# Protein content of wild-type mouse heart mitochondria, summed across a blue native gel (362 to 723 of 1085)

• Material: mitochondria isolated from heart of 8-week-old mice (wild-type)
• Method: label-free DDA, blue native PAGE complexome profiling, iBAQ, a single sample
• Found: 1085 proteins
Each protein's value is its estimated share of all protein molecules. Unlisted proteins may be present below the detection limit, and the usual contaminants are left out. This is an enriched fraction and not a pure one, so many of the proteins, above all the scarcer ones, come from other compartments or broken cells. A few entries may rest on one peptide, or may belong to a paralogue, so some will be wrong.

• Acadsb	20 ppm, usual location: mitochondrion
• Ndufaf2	20 ppm, usual location: mitochondrion
• Pop1	20 ppm
• Micos10	19 ppm, usual location: mitochondrion
• Tspo	19 ppm
• Dhodh	19 ppm, usual location: mitochondrion
• Hsdl1	19 ppm, usual location: mitochondrion
• Aqp1	19 ppm, usual location: cell membrane
• Rps10	19 ppm, usual location: cytoplasm and nucleus
• Mgst1	19 ppm
• Tmem70	19 ppm
• Gstm1	19 ppm
• Ssbp1	19 ppm
• Lypla1	19 ppm
• Pgam1	18 ppm
• Serpinh1	18 ppm, usual location: endoplasmic reticulum
• Mff	18 ppm
• Mmut	17 ppm, usual location: mitochondrion and cytoplasm
• Rps8	17 ppm, usual location: cytoplasm and membrane
• Bcat2	17 ppm
• Auh	16 ppm
• Mlycd	16 ppm, usual location: cytoplasm and mitochondrion
• Sfxn1	16 ppm, usual location: mitochondrion
• Timm23	16 ppm
• Tmem109	16 ppm
• Prdx2	16 ppm, usual location: cytoplasm
• Txn2	16 ppm
• Ca2	15 ppm, usual location: cytoplasm and cell membrane
• Timm44	15 ppm, usual location: mitochondrion
• S100a1	15 ppm
• Acox1	15 ppm, usual location: peroxisome
• Slc35a4	15 ppm
• Clpp	15 ppm, usual location: mitochondrion
• Rps14	15 ppm, usual location: cytoplasm and nucleus
• Eef2	15 ppm, usual location: cytoplasm and nucleus
• Kgd4	15 ppm, usual location: mitochondrion
• Trim72	15 ppm, usual location: cell membrane and sarcolemma
• Calr	14 ppm, usual location: endoplasmic reticulum and cytoplasm
• Vwa8	14 ppm, usual location: mitochondrion
• Fmo2	14 ppm, usual location: microsome membrane and endoplasmic reticulum
• Slc25a51	14 ppm
• Slc8a1	14 ppm
• Pxmp2	14 ppm
• Tnni3	14 ppm
• Txn	14 ppm, usual location: nucleus and cytoplasm
• Ehd2	13 ppm, usual location: cell membrane and membrane
• Mon2	13 ppm
• Dbi	13 ppm, usual location: endoplasmic reticulum and Golgi
• Rhot1	13 ppm, usual location: mitochondrion
• Rps24	13 ppm, usual location: cytoplasm and nucleus
• Jup	13 ppm, usual location: cell junction and adherens junction
• Gstk1	13 ppm, usual location: mitochondrion
• Pcx	12 ppm
• Timm17b	12 ppm, usual location: mitochondrion
• Upp2	12 ppm
• Tf	12 ppm, usual location: secreted
• Cmc1	12 ppm, usual location: mitochondrion
• Prdx5	12 ppm, usual location: mitochondrion and cytoplasm
• Timm29	12 ppm, usual location: mitochondrion
• Ppa2	12 ppm, usual location: mitochondrion
• Acaa1a	12 ppm, usual location: peroxisome
• Tuba4a	12 ppm
• Hsp90ab1	12 ppm, usual location: cytoplasm and melanosome
• Me3	12 ppm, usual location: mitochondrion
• Tmem186	12 ppm, usual location: mitochondrion
• Mrpl40	12 ppm
• Ehd4	12 ppm, usual location: early endosome membrane and recycling endosome membrane
• Cct6a	11 ppm
• Spryd4	11 ppm
• Ccdc90b	11 ppm, usual location: mitochondrion
• Trap1	11 ppm, usual location: mitochondrion
• Eef1a1	11 ppm, usual location: cytoplasm and nucleus
• Fxn	11 ppm, usual location: mitochondrion and cytoplasm
• Anxa6	11 ppm
• Myadm	11 ppm, usual location: membrane
• Cavin1	11 ppm, usual location: membrane and caveola
• Bax	11 ppm
• Ppif	11 ppm, usual location: mitochondrion
• Mrpl19	11 ppm, usual location: mitochondrion
• Fam136a	10 ppm
• Cox6a1	10 ppm
• Scp2	10 ppm, usual location: cytoplasm and peroxisome
• Pgk1	10 ppm, usual location: cytoplasm and cytosol
• Hrc	10 ppm
• Sqor	10 ppm, usual location: mitochondrion
• Gnai2	10 ppm, usual location: cytoplasm and cytoskeleton
• Htra2	9.9 ppm
• Slc25a40	9.8 ppm, usual location: mitochondrion
• Smim20	9.8 ppm, usual location: mitochondrion and secreted
• Coq3	9.7 ppm, usual location: mitochondrion
• Tnnc1	9.4 ppm
• Nppa	9.4 ppm, usual location: secreted and perikaryon
• Tmed10	9.3 ppm, usual location: endoplasmic reticulum and Golgi
• Mrpl49	9.2 ppm, usual location: mitochondrion
• Pam16	9.1 ppm, usual location: mitochondrion
• Rab2a	9 ppm, usual location: endoplasmic reticulum and melanosome
• Il36rn	8.9 ppm
• Canx	8.9 ppm, usual location: endoplasmic reticulum and mitochondrion
• Rpl23a	8.8 ppm, usual location: cytoplasm and nucleus
• Mtfr1l	8.7 ppm, usual location: mitochondrion
• Tpt1	8.6 ppm, usual location: cytoplasm
• Sfxn3	8.6 ppm, usual location: mitochondrion
• Glod4	8.6 ppm
• Pmpca	8.5 ppm, usual location: mitochondrion
• 2310061I04Rik	8.5 ppm
• Fahd2a	8.4 ppm, usual location: mitochondrion
• H3c14	8.2 ppm
• Rab1b	8.2 ppm, usual location: cytoplasm and membrane
• Slc30a9	8.1 ppm, usual location: mitochondrion and nucleus
• Rtn4ip1	8 ppm, usual location: mitochondrion
• Slmap	8 ppm
• Apoe	8 ppm, usual location: secreted and extracellular space
• Rpl5	8 ppm
• Sike1	7.9 ppm
• Ccdc51	7.9 ppm, usual location: mitochondrion
• Timm8b	7.8 ppm, usual location: mitochondrion
• Lap3	7.7 ppm, usual location: cytoplasm
• Spg7	7.7 ppm
• Dlat	7.7 ppm, usual location: mitochondrion
• Tagln2	7.7 ppm
• Tomm40l	7.6 ppm
• Anp32a	7.6 ppm
• Nlrx1	7.6 ppm, usual location: mitochondrion
• Ywhae	7.5 ppm, usual location: nucleus and cytoplasm
• Perm1	7.4 ppm, usual location: cytoplasm and nucleus
• Ptgr3	7.4 ppm, usual location: peroxisome
• Hint1	7.3 ppm
• Anxa3	7.3 ppm
• Mrpl46	7.3 ppm, usual location: mitochondrion
• Rpl14	7.2 ppm, usual location: cytoplasm
• Ephx2	7.2 ppm, usual location: cytoplasm and peroxisome
• Rpsa	7.1 ppm, usual location: cell membrane and cytoplasm
• Gm20390	7 ppm
• Maip1	7 ppm, usual location: mitochondrion
• Timm21	6.8 ppm, usual location: mitochondrion
• Coq5	6.8 ppm, usual location: mitochondrion
• Reep5	6.7 ppm
• Arl6ip5	6.6 ppm, usual location: endoplasmic reticulum and cell membrane
• Tsfm	6.6 ppm, usual location: mitochondrion
• Cox15	6.6 ppm, usual location: mitochondrion
• Sco1	6.5 ppm
• Mpv17	6.5 ppm
• Armc1	6.5 ppm, usual location: cytoplasm and mitochondrion
• Prdx4	6.5 ppm
• Cd47	6.4 ppm
• Rplp2	6.3 ppm
• Bckdhb	6.3 ppm, usual location: mitochondrion
• Rplp0	6.3 ppm, usual location: nucleus and cytoplasm
• Ecsit	6.2 ppm, usual location: cytoplasm and nucleus
• Mcur1	6.2 ppm, usual location: mitochondrion
• Uqcc2	6.2 ppm, usual location: mitochondrion
• Coq6	6.2 ppm, usual location: mitochondrion and Golgi
• Pdk2	6.2 ppm, usual location: mitochondrion
• Gfm1	6.2 ppm, usual location: mitochondrion
• Mag	6.1 ppm
• Ahsg	6.1 ppm, usual location: secreted
• Actc1	6.1 ppm, usual location: cytoplasm and cytoskeleton
• Eif4a1	6.1 ppm, usual location: cytoplasm and perinuclear region
• Isca2	5.8 ppm
• Tmx1	5.8 ppm
• Pebp1	5.8 ppm, usual location: cytoplasm
• Mrpl10	5.8 ppm, usual location: mitochondrion
• Mpst	5.8 ppm
• Rab18	5.7 ppm, usual location: endoplasmic reticulum and Golgi
• Naxe	5.6 ppm, usual location: mitochondrion and secreted
• Bckdha	5.6 ppm, usual location: mitochondrion
• Abcd3	5.6 ppm
• Rab11b	5.6 ppm
• Ywhaq	5.5 ppm, usual location: cytoplasm
• Msn	5.4 ppm, usual location: cell membrane and cytoplasm
• Gstz1	5.4 ppm, usual location: cytoplasm
• Arhgdia	5.4 ppm, usual location: cytoplasm
• Rps16	5.3 ppm, usual location: cytoplasm and nucleus
• Eea1	5.2 ppm, usual location: cytoplasm and early endosome membrane
• Oxa1l	5.1 ppm, usual location: mitochondrion
• Tomm6	5.1 ppm, usual location: mitochondrion
• Amacr	5.1 ppm, usual location: peroxisome and mitochondrion
• Acad10	5.1 ppm
• Pdhx	5.1 ppm, usual location: mitochondrion
• Glrx5	5.1 ppm
• Gnb1	5 ppm
• Nit2	5 ppm, usual location: cytoplasm
• Rps3	5 ppm, usual location: cytoplasm and nucleus
• Rab5c	5 ppm
• Diablo	4.9 ppm, usual location: mitochondrion and cytoplasm
• Vcp	4.8 ppm, usual location: cytoplasm and cytosol
• Fga	4.8 ppm, usual location: secreted
• Rpl11	4.7 ppm
• Mrps27	4.7 ppm, usual location: cytoplasm and mitochondrion
• Csrp3	4.6 ppm, usual location: nucleus and cytoplasm
• Pgam2	4.6 ppm
• Gm20498	4.6 ppm
• Pdk1	4.6 ppm, usual location: mitochondrion
• Actn4	4.5 ppm
• Hax1	4.5 ppm
• Nfu1	4.5 ppm, usual location: mitochondrion and cytoplasm
• Adhfe1	4.4 ppm
• Taco1	4.4 ppm, usual location: mitochondrion
• Nudt8	4.3 ppm, usual location: mitochondrion
• Atp1a2	4.3 ppm
• Ywhag	4.3 ppm, usual location: cytoplasm and cytosol
• Pkp1	4.2 ppm, usual location: nucleus and cytoplasm
• Rps28	4.2 ppm
• Dguok	4.2 ppm, usual location: mitochondrion and cytoplasm
• C030006K11Rik	4.2 ppm
• Atpaf2	4.2 ppm
• Lgals1	4.1 ppm, usual location: secreted and extracellular space
• Cdh13	4.1 ppm, usual location: cell membrane and cytoplasm
• Lyz1	4.1 ppm, usual location: secreted
• Hmgcl	4.1 ppm, usual location: mitochondrion and peroxisome
• Myl2	4.1 ppm
• Pitrm1	4 ppm, usual location: mitochondrion
• Timmdc1	4 ppm, usual location: mitochondrion
• Tst	4 ppm, usual location: mitochondrion
• Mrpl54	3.9 ppm, usual location: mitochondrion
• Spr	3.9 ppm
• Mtx1	3.8 ppm
• Cpt1a	3.8 ppm, usual location: mitochondrion
• Smim4	3.8 ppm
• Prodh	3.7 ppm, usual location: mitochondrion
• Rpn2	3.7 ppm
• Slc25a34	3.7 ppm, usual location: mitochondrion
• Prxl2a	3.6 ppm
• Serpina1b	3.6 ppm, usual location: secreted
• Actr3	3.6 ppm, usual location: cytoplasm and cytoskeleton
• Rab8a	3.6 ppm, usual location: cell membrane and Golgi
• Prdx6	3.6 ppm
• Slc25a19	3.6 ppm
• Endog	3.6 ppm, usual location: mitochondrion
• Acot7	3.6 ppm
• Acsf2	3.6 ppm, usual location: mitochondrion
• Slc25a35	3.5 ppm
• Dnajc28	3.5 ppm
• Tpd52l2	3.5 ppm
• Rps18	3.5 ppm
• Abhd11	3.4 ppm, usual location: mitochondrion
• Rpl12	3.4 ppm, usual location: cytoplasm
• Set	3.4 ppm, usual location: cytoplasm and cytosol
• Lyrm7	3.3 ppm, usual location: mitochondrion
• Surf1	3.2 ppm
• Fasn	3.2 ppm
• Eif5a	3.2 ppm
• Eno2	3.2 ppm
• Hint3	3.2 ppm, usual location: cytoplasm and nucleus
• Rpl27	3.1 ppm, usual location: cytoplasm and cytosol
• Shmt2	3.1 ppm, usual location: mitochondrion and cytoplasm
• Ak4	3.1 ppm, usual location: mitochondrion
• Rtn2	3.1 ppm, usual location: endoplasmic reticulum and sarcoplasmic reticulum membrane
• Afg1l	3 ppm, usual location: mitochondrion
• Calu	3 ppm
• Mrpl53	3 ppm, usual location: mitochondrion
• Rps4x	3 ppm, usual location: cytoplasm and nucleus
• Cltc	3 ppm
• Mrpl1	3 ppm, usual location: mitochondrion
• Myl3	2.9 ppm
• Adipoq	2.9 ppm, usual location: secreted
• Arpc4	2.9 ppm, usual location: cytoplasm and cytoskeleton
• Mrpl48	2.9 ppm
• Surf4	2.9 ppm, usual location: endoplasmic reticulum and Golgi
• Zbed5	2.8 ppm
• Ugp2	2.8 ppm, usual location: cytoplasm
• Chchd4	2.8 ppm, usual location: mitochondrion
• Lpl	2.8 ppm, usual location: cell membrane and secreted
• Comtd1	2.8 ppm, usual location: membrane
• Bphl	2.8 ppm, usual location: mitochondrion
• Mrpl11	2.7 ppm, usual location: mitochondrion
• Sco2	2.7 ppm, usual location: mitochondrion
• Cbr4	2.7 ppm, usual location: mitochondrion
• Rps13	2.7 ppm, usual location: cytoplasm and nucleus
• Ganab	2.7 ppm, usual location: endoplasmic reticulum and Golgi
• Myl6	2.7 ppm
• Prkcsh	2.7 ppm, usual location: endoplasmic reticulum
• Fkbp1a	2.6 ppm, usual location: cytoplasm and cytosol
• Rhot2	2.6 ppm, usual location: mitochondrion
• Apoc3	2.6 ppm
• Ftl1	2.6 ppm
• Gk	2.6 ppm, usual location: mitochondrion and nucleus
• Rps25	2.6 ppm
• Mrpl22	2.6 ppm, usual location: mitochondrion
• Naca	2.6 ppm, usual location: cytoplasm and nucleus
• Slc29a1	2.6 ppm
• Rdh13	2.6 ppm, usual location: mitochondrion
• Mrps15	2.6 ppm, usual location: mitochondrion
• Akr1b1	2.5 ppm, usual location: cytoplasm
• Slc25a32	2.5 ppm, usual location: mitochondrion
• Mfn2	2.5 ppm
• Mrps21	2.5 ppm
• Psme1	2.5 ppm
• Cat	2.4 ppm, usual location: peroxisome
• Coa7	2.4 ppm, usual location: mitochondrion
• Slc25a24	2.4 ppm, usual location: mitochondrion
• Oxsm	2.4 ppm, usual location: mitochondrion
• Eef1g	2.4 ppm
• Rps3a	2.4 ppm, usual location: cytoplasm and nucleus
• Sirt5	2.4 ppm
• Fahd1	2.4 ppm, usual location: mitochondrion and cytoplasm
• Rpl13	2.4 ppm, usual location: cytoplasm
• Cuta	2.4 ppm
• Uqcc1	2.4 ppm
• Pmpcb	2.4 ppm, usual location: mitochondrion
• Mrpl16	2.4 ppm, usual location: mitochondrion
• Cryab	2.3 ppm
• Rack1	2.3 ppm, usual location: cell membrane and cytoplasm
• Pcbp1	2.3 ppm, usual location: nucleus and cytoplasm
• Acp6	2.3 ppm, usual location: mitochondrion
• Yme1l1	2.3 ppm, usual location: mitochondrion
• Glo1	2.2 ppm
• Crabp2	2.2 ppm, usual location: cytoplasm and endoplasmic reticulum
• Hspa1a	2.2 ppm, usual location: cytoplasm and nucleus
• Txnrd2	2.2 ppm
• Rmnd1	2.2 ppm, usual location: mitochondrion
• Tmem126a	2.2 ppm, usual location: mitochondrion
• Gm56451	2.1 ppm
• Hnrnpa2b1	2.1 ppm, usual location: nucleus and nucleoplasm
• Nudt7	2.1 ppm, usual location: peroxisome
• H1-4	2.1 ppm, usual location: nucleus and chromosome
• Acad8	2.1 ppm
• Rhoc	2.1 ppm
• Gpam	2.1 ppm
• Adssl1	2.1 ppm
• Ethe1	2.1 ppm, usual location: cytoplasm and nucleus
• Calm3	2.1 ppm, usual location: cytoplasm and cytoskeleton
• Arg1	2 ppm, usual location: cytoplasm and cytoplasmic granule
• Serpina1d	2 ppm, usual location: secreted
• Naxd	2 ppm
• Mtarc2	2 ppm, usual location: mitochondrion and peroxisome
• Hhatl	2 ppm, usual location: endoplasmic reticulum
• Mgll	2 ppm
• Hrg	2 ppm, usual location: secreted
• Rps19	2 ppm
• Trabd	2 ppm
• Ctsb	2 ppm, usual location: lysosome and melanosome
• Prxl2b	2 ppm
• Popdc1	2 ppm, usual location: lateral cell membrane and cell junction
• Rps26	1.9 ppm, usual location: cytoplasm and cytosol
• Slc25a15	1.9 ppm, usual location: mitochondrion
• Kyat3	1.9 ppm
• Mrpl23	1.9 ppm, usual location: mitochondrion
• Cav3	1.9 ppm, usual location: Golgi and cell membrane
• Tubb2a	1.9 ppm, usual location: cytoplasm and cytoskeleton
• Serpinb5	1.9 ppm, usual location: secreted and extracellular space
• Mavs	1.8 ppm, usual location: mitochondrion and peroxisome
• Rpl23	1.8 ppm
• Mecr	1.8 ppm, usual location: mitochondrion
• Cpox	1.8 ppm, usual location: mitochondrion
• Rpl31	1.8 ppm
• Fgb	1.8 ppm, usual location: secreted
• Echdc2	1.8 ppm, usual location: mitochondrion
• Tbrg4	1.8 ppm
• Hsd17b4	1.8 ppm, usual location: peroxisome
• Dmac2l	1.8 ppm, usual location: mitochondrion
• Akr7a2	1.8 ppm, usual location: mitochondrion and Golgi
• Coa6	1.7 ppm, usual location: mitochondrion
• Acox3	1.7 ppm
• Pdpr	1.7 ppm, usual location: mitochondrion
• Grhpr	1.7 ppm
• Tomm5	1.7 ppm, usual location: mitochondrion
• Qdpr	1.7 ppm
• Fgg	1.7 ppm
• Apoh	1.6 ppm, usual location: secreted
• Glul	1.6 ppm, usual location: cytoplasm and cytosol
• Gpd1	1.6 ppm